## At5g61530, Uncharacterized Rho GTPase-activating protein At5g61530 in Arabidopsis thaliana [Q3E875]

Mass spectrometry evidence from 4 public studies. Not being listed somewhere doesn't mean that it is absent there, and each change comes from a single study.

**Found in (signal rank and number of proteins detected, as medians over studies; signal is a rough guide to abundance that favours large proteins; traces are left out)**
- seed | no. 5200 of 7800 (1 study)
- whole plant | no. 7100 of 10000 (1 study)

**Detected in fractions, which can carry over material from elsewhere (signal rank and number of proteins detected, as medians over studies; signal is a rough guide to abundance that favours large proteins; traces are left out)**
- cultured cells, clathrin-coated vesicles | no. 710 of 3400 (1 study)

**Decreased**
- nitrogen starvation vs control with nitrogen, in atg5 knockout, in Arabidopsis thaliana plants: 2.5× (n=4)
- nitrogen starvation vs control with nitrogen, in atg8 nine-gene mutant, in Arabidopsis thaliana plants: 1.8× (n=4)